== Rattus norvegicus Clasp2 (CLIP-associating protein 2) ==

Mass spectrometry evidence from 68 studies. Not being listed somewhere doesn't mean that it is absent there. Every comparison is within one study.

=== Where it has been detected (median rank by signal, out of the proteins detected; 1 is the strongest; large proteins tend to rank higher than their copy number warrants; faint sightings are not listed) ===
lateral septum  #200 of 3800 (1 study)
medial prefrontal cortex  #290 of 4500 (1 study)
medial amygdala  #500 of 4500 (1 study)
hippocampus  #580 of 3800 (8 studies, middle half 440 to 960)
cortical neurons  #550 of 3300 (2 studies)
neocortex  #560 of 3300 (1 study)
nucleus accumbens  #780 of 5900 (2 studies, 330 to 1200)
Sertoli cells  #680 of 4400 (1 study)
neurointermediate lobe of pituitary  #890 of 7400 (2 studies, 760 to 1000)
cerebellum molecular layer  #750 of 5100 (1 study)
cerebellar white matter  #730 of 4900 (1 study)
primitive heart tube  #1100 of 7100 (1 study)
oligodendrocyte precursor cells  #800 of 3400 (1 study)
heart primordium  #1200 of 7200 (1 study)
PC12 cells  #760 of 2700 (2 studies, 760 to 770)
brain  #830 of 3000 (8 studies, middle half 710 to 1200)
frontal cortex  #1200 of 5800 (2 studies, 250 to 2200)
spinal cord  #1300 of 5500 (4 studies, 960 to 1800)
trigeminal ganglion  #1200 of 4800 (1 study)
cardiomyocytes  #1300 of 5500 (1 study)
spermatocytes  #1200 of 4300 (1 study)
cerebral cortex  #1200 of 3900 (1 study)
spinal dorsal horn  #910 of 1700 (1 study)
R28 cells  #1500 of 4200 (1 study)
right atrium  #1900 of 5700 (1 study)
heart ventricle  #1200 of 2100 (1 study)
spleen  #1300 of 2600 (1 study)
cultured neuronal cells  #2100 of 6300 (1 study)
left atrium  #2000 of 5600 (1 study)
INS-1 832/13 cells  #1500 of 3200 (1 study)
left ventricle  #2000 of 5400 (1 study)
heart  #1900 of 4600 (5 studies, 1000 to 3000)
spermatids  #1800 of 4200 (1 study)
right ventricle  #2100 of 5300 (1 study)
astrocytes  #2000 of 3700 (1 study)
NR8383 cells  #2600 of 6000 (1 study)
thymus  #2200 of 3800 (1 study)
INS-1 cells  #2400 of 4600 (1 study)
testis  #1900 of 2900 (3 studies, 1400 to 3400)
prostate  #2200 of 3900 (1 study)
lung  #2800 of 5100 (3 studies, 1500 to 3400)
glomerulus  #3100 of 6200 (1 study)
INS-1E cells  #4200 of 10000 (1 study)
kidney  #4100 of 7300 (3 studies, 1900 to 4500)
kidney tubules  #3700 of 5900 (1 study)
bone marrow mesenchymal stromal cells  #4900 of 7300 (1 study)

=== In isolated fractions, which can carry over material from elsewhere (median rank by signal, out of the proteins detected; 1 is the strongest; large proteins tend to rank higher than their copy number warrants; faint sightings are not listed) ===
cultured neurons, membranes  #80 of 2300 (1 study)
frontal cortex, synaptosomes  #260 of 6700 (1 study)
hippocampus, synaptoneurosomes  #310 of 3800 (1 study)
L6 myoblasts, membranes  #650 of 6200 (1 study)
hippocampus, synaptosomes  #440 of 2100 (1 study)
striatum, membranes  #700 of 2400 (1 study)
INS-1E cells, membranes  #2500 of 9300 (1 study)

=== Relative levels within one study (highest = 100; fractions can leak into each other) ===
brain 100, testis 22, skeletal muscle 19, spleen 19, down to liver 6
fractions of INS-1E cells: membranes 100, whole 47, nucleus 35, cytoplasm 15

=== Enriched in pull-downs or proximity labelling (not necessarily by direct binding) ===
wild-type 14-3-3 pull-down vs K49E mutant 14-3-3 pull-down, both with vehicle, in GST-14-3-3 epsilon pull-downs from cortical neuron lysate of embryonic rats: 44-fold (n=3)
TTBK2 pull-down vs GFP control, in streptavidin pull-downs of biotinylated proteins from cultured rat cortical neurons expressing BioID2 fusions: 7.5-fold (n=3)

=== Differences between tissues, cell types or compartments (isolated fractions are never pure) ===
synaptic vesicle fraction vs synaptosome fraction, in Rattus norvegicus brain: 2-fold lower (n=3)
cytoplasm vs total lysate, in Rattus norvegicus INS-1E cells: 3.8-fold lower (n=3)
membrane fraction vs total lysate, in Rattus norvegicus INS-1E cells: 1.7-fold higher (n=3)
liver vs brain, in Rattus norvegicus: 16-fold lower (n=8, technical repeats)

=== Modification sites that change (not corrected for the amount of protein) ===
S1273 phosphorylation (Q99JD4): thapsigargin vs untreated, in differentiated rat L6 myotubes: quantified only in thapsigargin (n=4)
S14 phosphorylation (Q99JD4): aripiprazole vs untreated, in differentiated rat L6 myotubes: 2.8-fold lower (n=4)
S319 phosphorylation (Q99JD4): aripiprazole vs untreated, in differentiated rat L6 myotubes: 2.7-fold higher (n=4)
S319 phosphorylation (Q99JD4): hyperosmotic stress vs untreated, in differentiated rat L6 myotubes: 2.7-fold higher (n=3)
S336 phosphorylation (Q99JD4): hyperosmotic stress vs untreated, in differentiated rat L6 myotubes: 1.8-fold lower (n=3)
S410 phosphorylation (Q99JD4): thapsigargin vs untreated, in differentiated rat L6 myotubes: 2.8-fold higher (n=4)
S413 phosphorylation (Q99JD4): thapsigargin vs untreated, in differentiated rat L6 myotubes: 3.8-fold higher (n=4)
S513 and/or S518 phosphorylation (Q99JD4): hyperosmotic stress vs untreated, in differentiated rat L6 myotubes: 1.7-fold lower (n=3)